# Dmel\CG2247 (LD23158p) in Drosophila melanogaster

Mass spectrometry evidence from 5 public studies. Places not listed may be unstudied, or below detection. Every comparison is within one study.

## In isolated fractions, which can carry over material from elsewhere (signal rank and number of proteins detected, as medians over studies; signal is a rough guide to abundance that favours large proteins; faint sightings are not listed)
  Kc167 cells, nucleus — #1000 of 3600 (1 study)

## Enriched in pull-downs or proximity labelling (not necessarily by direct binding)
  anti-protein A pull-downs from cryo-milled Drosophila melanogaster embryos | NTAP-Ph pull-down vs mock pull-down | 4.5× (n=3)
  oligo-dT polyA+ RNA pull-downs from Drosophila S2 cells | UV crosslinked vs non-crosslinked | 5.4× (n=3)
  anti-FLAG pull-downs from nuclear extracts of Drosophila S2 cells | FLAG-dIntS13 wild-type pull-down vs naive cells pull-down | quantified only in dIntS13 wild type (n=3)
  nuclear extracts of Drosophila S2 cells | hangover-GFP anti-GFP IP vs untagged control anti-GFP IP | 520× (n=3)